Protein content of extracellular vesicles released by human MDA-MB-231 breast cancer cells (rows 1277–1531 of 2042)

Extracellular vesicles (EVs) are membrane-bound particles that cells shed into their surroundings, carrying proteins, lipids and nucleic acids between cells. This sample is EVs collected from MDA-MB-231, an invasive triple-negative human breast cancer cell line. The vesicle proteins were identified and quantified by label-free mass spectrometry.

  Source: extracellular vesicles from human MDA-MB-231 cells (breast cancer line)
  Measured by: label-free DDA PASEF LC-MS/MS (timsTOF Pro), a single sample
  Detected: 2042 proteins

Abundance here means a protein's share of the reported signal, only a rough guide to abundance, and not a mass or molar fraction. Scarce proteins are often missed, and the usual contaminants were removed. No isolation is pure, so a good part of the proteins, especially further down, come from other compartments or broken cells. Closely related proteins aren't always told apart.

| gene | abundance (ppm) | known location |
| --- | --- | --- |
| COMP | 110 | secreted and extracellular space |
| GSTK1 | 110 | peroxisome |
| SMC2 | 110 | nucleus and cytoplasm |
| DYNLRB1 | 110 | cytoplasm and cytoskeleton |
| ARFIP1 | 110 | Golgi |
| STT3B | 110 | endoplasmic reticulum |
| RNPEP | 110 | secreted |
| GID8 | 110 | cytoplasm and nucleus |
| UAP1 | 110 | cytoplasm and cytosol |
| ATG3 | 110 | cytoplasm |
| LAMB1 | 110 | secreted and extracellular space |
| KPNA6 | 110 |  |
| SRP54 | 110 | nucleus and cytoplasm |
| NMT1 | 110 | cytoplasm and cytosol |
| SUMO1 | 110 | nucleus and cytoplasm |
| DLST | 110 | mitochondrion and nucleus |
| FKBP10 | 110 | endoplasmic reticulum |
| FARSB | 110 | cytoplasm |
| HNRNPUL2 | 110 | nucleus |
| GPS1 | 110 | cytoplasm and nucleus |
| RAB22A | 110 | endosome membrane and cell membrane |
| NID1 | 110 | secreted and extracellular space |
| LDHC | 110 | cytoplasm |
| ZYX | 110 | cytoplasm and cytoskeleton |
| TPM2 | 110 | cytoplasm and cytoskeleton |
| SAMHD1 | 110 | nucleus and chromosome |
| NAT10 | 110 | nucleus and nucleolus |
| ATP5MG | 110 | mitochondrion |
| SH3GLB1 | 110 | cytoplasm and Golgi |
| PRPS2 | 110 |  |
| SNX3 | 110 | early endosome and cytoplasmic vesicle |
| EXOC4 | 110 | midbody and midbody ring |
| RPL24 | 110 | cytoplasm |
| NOP56 | 110 | nucleus and nucleolus |
| SRPK1 | 110 | cytoplasm and nucleus |
| DDX19A | 110 | cytoplasm and nucleus |
| DDX19B | 110 | cytoplasm and nucleus |
| RPA1 | 100 | nucleus and pml body |
| P3H1 | 100 | endoplasmic reticulum and secreted |
| PPIAL4C | 100 | cytoplasm |
| PPIAL4G | 100 | cytoplasm |
| PUF60 | 100 | nucleus |
| EIF2S2 | 100 | cytoplasm and cytosol |
| STK26 | 100 | cytoplasm and Golgi |
| APEH | 100 | cytoplasm |
| GNPDA1 | 100 | cytoplasm |
| ACAA2 | 100 | mitochondrion |
| COPS3 | 100 | cytoplasm and nucleus |
| SERBP1 | 100 | cytoplasm and nucleus |
| NUDT21 | 100 | nucleus and cytoplasm |
| TFAM | 100 | mitochondrion |
| PALM2AKAP2 | 100 | apical cell membrane |
| TBCB | 100 | cytoplasm and cytoskeleton |
| TPR | 100 | nucleus and nuclear pore complex |
| HARS2 | 100 | mitochondrion |
| DST | 100 | cytoplasm and cytoskeleton |
| SDCBP2 | 100 | cytoplasm and nucleus |
| PROS1 | 100 | secreted |
| SETSIP | 100 | cytoplasm and nucleus |
| ILF3 | 100 | nucleus and nucleolus |
| PCNP | 100 | nucleus |
| COX7A2 | 100 | mitochondrion |
| EDC4 | 100 | cytoplasm and p-body |
| SNRNP70 | 100 | nucleus and nucleoplasm |
| HNRNPDL | 100 | nucleus and cytoplasm |
| LMNB2 | 100 | nucleus |
| RAB5B | 100 | cell membrane and early endosome membrane |
| SCRIB | 100 | cell membrane and cell junction |
| DDTL | 100 | cytoplasm |
| PFAS | 100 | cytoplasm |
| MAN2A1 | 100 | Golgi |
| CNDP2 | 100 | cytoplasm |
| CAPN1 | 100 | cytoplasm and cell membrane |
| STAM2 | 100 | cytoplasm and early endosome membrane |
| SNX1 | 99 | endosome membrane and Golgi |
| HLA-G | 99 | cell membrane and endoplasmic reticulum |
| PPP3CA | 99 | cytoplasm and cell membrane |
| CCN1 | 99 | secreted |
| IGSF8 | 99 | cell membrane |
| HK1 | 99 | mitochondrion and cytoplasm |
| PRPS1L1 | 99 |  |
| GALE | 98 |  |
| GRHPR | 98 |  |
| NRP1 | 98 | secreted and mitochondrion |
| ATP2B2 | 97 | cell membrane and synapse |
| RAB23 | 97 | cell membrane and cytoplasm |
| CPNE9 | 97 |  |
| LPA | 96 |  |
| TMED5 | 96 | endoplasmic reticulum and Golgi |
| TOP1MT | 96 | mitochondrion |
| MCM4 | 96 | nucleus and chromosome |
| SMARCC1 | 96 | nucleus and cytoplasm |
| SEC23IP | 95 | cytoplasmic vesicle and copii-coated vesicle membrane |
| PARP4 | 95 | cytoplasm and nucleus |
| VAPB | 95 | endoplasmic reticulum |
| SERPINE1 | 94 | secreted |
| UGP2 | 94 | cytoplasm |
| PSME3 | 94 | nucleus and cytoplasm |
| CD46 | 94 | cytoplasmic vesicle and secretory vesicle |
| TGFBR2 | 94 | cell membrane and membrane raft |
| ANO6 | 94 | cell membrane |
| PTPRJ | 94 | cell membrane and cell projection |
| RAP1BL | 93 | cell membrane and cytoplasm |
| RAP1B | 93 | cell membrane and cytoplasm |
| PKP3 | 93 | nucleus and cell junction |
| LCAT | 93 | secreted |
| RAB6A | 93 | Golgi and cytoplasmic vesicle |
| YES1 | 93 | cell membrane and cytoplasm |
| ATP5ME | 93 | mitochondrion |
| AP3D1 | 93 | cytoplasm and Golgi |
| SQOR | 92 | mitochondrion |
| PTRH2 | 92 | mitochondrion |
| CELF1 | 92 | nucleus and cytoplasm |
| SLC31A1 | 92 | cell membrane and early endosome membrane |
| PIP4K2C | 92 | endoplasmic reticulum and cytoplasm |
| MANF | 92 | secreted and endoplasmic reticulum |
| UBXN1 | 92 | cytoplasm |
| EIF2AK2 | 92 | cytoplasm and nucleus |
| PLXNA1 | 91 | cell membrane |
| RAB5A | 91 | cell membrane and early endosome membrane |
| COPS2 | 91 | cytoplasm and nucleus |
| ABI1 | 91 | cytoplasm and nucleus |
| APPL1 | 91 | early endosome membrane and nucleus |
| TMED4 | 90 | endoplasmic reticulum |
| PXN | 90 | cytoplasm and cytoskeleton |
| CSRP1 | 90 | nucleus |
| NUP93 | 90 | nucleus and nuclear pore complex |
| IDE | 89 | cytoplasm and cytosol |
| ARRDC1 | 89 | cell membrane |
| THOP1 | 89 | cytoplasm |
| GPX1 | 89 | cytoplasm and mitochondrion |
| IDH2 | 89 | mitochondrion |
| PTPN11 | 89 | cytoplasm and nucleus |
| PHPT1 | 89 | cytoplasm |
| PXDN | 89 | secreted and extracellular space |
| CRK | 89 | cytoplasm and cell membrane |
| ATL2 | 88 | endoplasmic reticulum |
| TPM1 | 88 | cytoplasm and cytoskeleton |
| ATP6V1B2 | 88 | apical cell membrane and melanosome |
| KRAS | 88 | cell membrane and endomembrane system |
| DNMBP | 88 | cytoplasm and Golgi |
| EPS15L1 | 88 | cell membrane and nucleus |
| ARL8B | 88 | late endosome membrane and lysosome |
| OCIAD1 | 88 | endosome |
| UBE3C | 88 |  |
| UQCRFS1P1 | 88 | membrane |
| H2BC17 | 87 | nucleus and chromosome |
| H2BC21 | 87 | nucleus and chromosome |
| H2BC26 | 87 | nucleus and chromosome |
| H2BC3 | 87 | nucleus and chromosome |
| H2BC11 | 87 | nucleus and chromosome |
| VPS37B | 87 | late endosome membrane |
| DHCR24 | 87 | endoplasmic reticulum and Golgi |
| GALNT2 | 87 | Golgi and secreted |
| RFC2 | 86 | nucleus |
| AOC3 | 86 | cell membrane |
| GPD2 | 86 | mitochondrion |
| PLOD2 | 86 | rough endoplasmic reticulum membrane |
| CORO1A | 85 | cytoplasm and cytoskeleton |
| NNMT | 85 | cytoplasm |
| HMOX2 | 85 | microsome membrane and endoplasmic reticulum |
| CBFB | 85 | nucleus |
| ABCD3 | 85 | peroxisome |
| ESAM | 85 | cell junction and adherens junction |
| DSP | 85 | cell junction and desmosome |
| EPHX1 | 85 | microsome membrane and endoplasmic reticulum |
| DHX30 | 85 | cytoplasm and mitochondrion |
| NEDD4L | 85 | cytoplasm and Golgi |
| SMARCA5 | 84 | nucleus and chromosome |
| CORO1B | 84 | cytoplasm and cytoskeleton |
| FUBP1 | 84 | nucleus |
| UGGT1 | 84 | endoplasmic reticulum |
| ADRM1 | 84 | cytoplasm and nucleus |
| OSTF1 | 84 | cytoplasm |
| KIF2C | 84 | cytoplasm and cytoskeleton |
| NUP43 | 83 | chromosome and centromere |
| ARL1 | 83 | Golgi and membrane |
| USP9X | 83 | cytoplasm and cytosol |
| FDFT1 | 83 | endoplasmic reticulum |
| TWF1 | 83 | cytoplasm and cytoskeleton |
| ARMC6 | 83 |  |
| ALDH1A1 | 83 | cytoplasm and cytosol |
| RBM12 | 83 | nucleus |
| HMGB2 | 83 | nucleus and chromosome |
| RAB11B | 82 | recycling endosome membrane and cytoplasmic vesicle |
| FARSA | 82 | cytoplasm |
| GOLIM4 | 82 | Golgi and endosome membrane |
| TRIP6 | 82 | cytoplasm and cytoskeleton |
| F11R | 82 | cell junction and tight junction |
| RAD50 | 82 | nucleus and chromosome |
| NAA10 | 82 | cytoplasm and nucleus |
| ECM1 | 82 | secreted and extracellular space |
| CSTF1 | 81 | nucleus |
| COG3 | 81 | Golgi |
| ABCC1 | 81 | cell membrane and basolateral cell membrane |
| NOP58 | 81 | nucleus and nucleolus |
| PGM3 | 81 |  |
| SLK | 81 | cytoplasm |
| PIK3C2A | 81 | cell membrane and cytoplasmic vesicle |
| SRP9 | 80 | cytoplasm |
| MSH2 | 80 | nucleus and chromosome |
| TACSTD2 | 80 | membrane |
| SPCS1 | 80 | endoplasmic reticulum |
| CAPZA2 | 80 |  |
| PARVA | 80 | cell junction and focal adhesion |
| AK4 | 80 | mitochondrion |
| BAG3 | 79 | nucleus and cytoplasm |
| CBX3 | 79 | nucleus |
| SLC12A2 | 79 | basolateral cell membrane |
| FAM120A | 79 | cytoplasm and cell membrane |
| RPL38 | 79 | cytoplasm |
| RBM4 | 78 | nucleus and nucleolus |
| AVIL | 78 | cytoplasm and cytoskeleton |
| PSMB2 | 78 | cytoplasm and nucleus |
| LAMTOR5 | 78 | lysosome and cytoplasm |
| NUMB | 78 | cell membrane and endosome membrane |
| PPP1CC | 78 | cytoplasm and nucleus |
| OGFR | 78 | cytoplasm and nucleus |
| AP1G1 | 77 | Golgi and cytoplasmic vesicle |
| COL4A5 | 77 | secreted and extracellular space |
| COL4A1 | 77 | secreted and extracellular space |
| ACTB | 77 | cytoplasm and cytoskeleton |
| ATP6AP1 | 77 | endoplasmic reticulum and cytoplasmic vesicle |
| SCARB2 | 77 | lysosome |
| SPAG9 | 77 | cytoplasm and perinuclear region |
| CLUH | 77 | cytoplasm and cytoplasmic granule |
| RELA | 76 | nucleus and cytoplasm |
| AP3S1 | 76 | Golgi and cytoplasmic vesicle membrane |
| AMPD2 | 76 |  |
| HIBADH | 76 | mitochondrion |
| RPS19 | 76 | cytoplasm and nucleus |
| HDLBP | 76 | cytoplasm and nucleus |
| HUWE1 | 76 | cytoplasm and nucleus |
| NDUFS3 | 76 | mitochondrion |
| ADAR | 76 | cytoplasm and nucleus |
| CCAR2 | 76 | nucleus and cytoplasm |
| SUMF2 | 75 | endoplasmic reticulum |
| DAG1 | 75 | secreted and extracellular space |
| HRAS | 75 | cell membrane and Golgi |
| AP2A2 | 75 | cell membrane and membrane |
| PTGR1 | 75 | cytoplasm |
| HSPBP1 | 75 |  |
| SNTB2 | 75 | membrane and cytoplasmic vesicle |
| FKBP8 | 75 | mitochondrion |
| LGALSL | 74 |  |
| GNAT3 | 74 | cytoplasm |
| NDRG3 | 74 |  |
| NUP85 | 74 | nucleus and nuclear pore complex |
| SLC7A1 | 74 | cell membrane |
| RRBP1 | 73 | endoplasmic reticulum |
| XPNPEP1 | 73 | cytoplasm and cytosol |
| MACROH2A1 | 73 | nucleus and chromosome |
| PTP4A1 | 73 | cell membrane and early endosome |
| ITGA4 | 73 | membrane |
| RPL36 | 73 | cytoplasm and cytosol |